Prr5 – Proline-rich protein 5 in Mus musculus [Q812A5]

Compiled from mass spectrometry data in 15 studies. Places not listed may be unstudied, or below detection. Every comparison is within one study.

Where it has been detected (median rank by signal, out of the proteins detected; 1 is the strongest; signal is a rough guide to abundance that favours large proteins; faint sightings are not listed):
kidney	rank 5800 of 9000 (2 studies, 4600 to 7000)
primary neurons	rank 6000 of 9200 (1 study)
glomeruli	rank 6500 of 9700 (1 study)

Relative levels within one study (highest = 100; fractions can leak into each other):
sciatic nerve 100, dorsal spinal cord 3

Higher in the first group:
splenic CD23+ B cells from mice, purified and stimulated in vitro | TLR9 ligand added vs none, in wild-type B cells stimulated with anti-IgM and anti-CD40 | 1.3-fold (n=4)
splenic CD23+ B cells from mice, purified and stimulated in vitro | TLR9 ligand added vs none, in Rock1 knockout B cells stimulated with anti-IgM and anti-CD40 | 1.4-fold (n=4)
activated CD8+ T cells isolated from spleen and lymph nodes of mice | D-alpha-hydroxybutyrate vs control | quantified only in DAHB (n=3)

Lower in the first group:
primary B cells from mouse lymph nodes | activated vs naive | quantified only in Naive (n=3)
CD19+ B cells sorted from lymph nodes of adult C57BL/6 mice | LPS and IL-4 (24 h) vs naive | 3.9-fold (n=3)
B cells purified from lymph nodes of adult C57BL/6 mice | anti-CD40 (40 h) vs naive | 8.3-fold (n=3)
B cells purified from lymph nodes of adult C57BL/6 mice | anti-CD40 + IL-4 (40 h) vs naive | 6-fold (n=3)
B cells purified from lymph nodes of adult C57BL/6 mice | anti-IgM (40 h) vs naive | quantified only in naive (n=3)
B cells purified from lymph nodes of adult C57BL/6 mice | anti-IgM + anti-CD40 (40 h) vs naive | quantified only in naive (n=3)
B cells purified from lymph nodes of adult C57BL/6 mice | anti-IgM + anti-CD40 + IL-4 (40 h) vs naive | 15-fold (n=3)
EpCAM+ colonic epithelial cells sorted from distal colon of C57BL/6 mice | wild-type C. rodentium-attached cells (6 dpi) vs uninfected | 1.4-fold (n=3)
EpCAM+ colonic epithelial cells sorted from distal colon of C57BL/6 mice | CRM12 C. rodentium-attached cells (6 dpi) vs uninfected | 1.5-fold (n=3)
sorted male germ cells from mouse testis | zygotene vs leptotene spermatocytes | quantified only in Leptotene (n=3)

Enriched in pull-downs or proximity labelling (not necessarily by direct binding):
biotin-phenol proximity-labeled streptavidin pull-downs from AAV-infected primary mouse cortical neurons | APEX2-CDK3 proximity labeling vs control AAV | quantified only in APEX2-CDK3 (n=3)
Strep-Tactin pull-downs from in vitro activated primary NK cells of mTOR-One-Strep-tag knock-in mice vs Strep-Tactin pull-downs from in vitro activated primary NK cells of wild-type mice (untagged control) | mTOR-OST pull-down vs wild-type untagged pull-down, both with IL-18 for 15 min | quantified only in mTOR IL-18 (n=3)
Strep-Tactin pull-downs from in vitro activated primary NK cells of mTOR-One-Strep-tag knock-in mice vs Strep-Tactin pull-downs from in vitro activated primary NK cells of wild-type mice (untagged control) | mTOR-OST pull-down vs wild-type untagged pull-down, both with IL-15 plus TGF-beta for 15 min | quantified only in mTOR IL-15+TGFb (n=2)

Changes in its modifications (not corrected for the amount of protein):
S11 phosphorylation (Q812A5): ULK1/ULK2 double knockout mouse embryonic fibroblasts | human ULK1 re-expression vs vector control, both starved in HBSS | 2.6-fold higher (n=5)
S11 phosphorylation (Q812A5): mouse embryonic stem cells grown in SILAC medium | etoposide (0.5 µM, 4 h) vs untreated | 3-fold lower (n=2)
S241 phosphorylation (Q812A5): mouse 3T3-L1 adipocytes differentiated in culture | insulin (100 nM, 10 min) vs no insulin, in dexamethasone-treated cells | 1.9-fold lower (n=4)
S241 phosphorylation (Q812A5): mouse 3T3-L1 adipocytes differentiated in culture | insulin (100 nM, 10 min) vs no insulin, in MPQ-treated cells | 1.5-fold lower (n=4)
S241 phosphorylation (Q812A5): mouse 3T3-L1 adipocytes differentiated in culture | dexamethasone vs untreated, both insulin-stimulated | 2.5-fold higher (n=4)
S241 phosphorylation (Q812A5): mouse 3T3-L1 adipocytes differentiated in culture | antimycin A vs untreated, both insulin-stimulated | 2.5-fold higher (n=4); this study has 2 more such comparisons
S283 phosphorylation (Q812A5): ULK1/ULK2 double knockout mouse embryonic fibroblasts | human ULK1 re-expression vs vector control, both starved in HBSS | 2.3-fold higher (n=5)
S372 phosphorylation (Q812A5): mouse 3T3-L1 adipocytes differentiated in culture | insulin (100 nM, 10 min) vs no insulin, in control cells | 1.8-fold higher (n=6)
S372 phosphorylation (Q812A5): mouse 3T3-L1 adipocytes differentiated in culture | insulin (100 nM, 10 min) vs no insulin, in dexamethasone-treated cells | 1.7-fold higher (n=4)
S372 phosphorylation (Q812A5): mouse 3T3-L1 adipocytes differentiated in culture | chronic insulin vs untreated, both insulin-stimulated | 1.7-fold lower (n=4)
S372 phosphorylation (Q812A5): mouse 3T3-L1 adipocytes differentiated in culture | dexamethasone vs untreated, both insulin-stimulated | 1.7-fold higher (n=4)
S372 phosphorylation (Q812A5): mouse 3T3-L1 adipocytes differentiated in culture | dexamethasone vs untreated, both unstimulated | 1.9-fold higher (n=4)
S373 phosphorylation (Q812A5): mouse 3T3-L1 adipocytes differentiated in culture | dexamethasone vs untreated, both insulin-stimulated | 3-fold higher (n=4)
S373 phosphorylation (Q812A5): mouse 3T3-L1 adipocytes differentiated in culture | dexamethasone vs untreated, both unstimulated | 3.8-fold higher (n=4)